== CST3 (Cystatin domain-containing protein), Cavia porcellus ==

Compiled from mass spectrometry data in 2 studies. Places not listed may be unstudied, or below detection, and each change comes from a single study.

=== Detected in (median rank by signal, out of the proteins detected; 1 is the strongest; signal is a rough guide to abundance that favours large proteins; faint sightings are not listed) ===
* cochlea [rank 580 of 1300 (1 study)]
* sclera [rank 1800 of 6100 (1 study)]
* choroid [rank 2000 of 6700 (1 study)]
* retina [rank 4100 of 6600 (1 study)]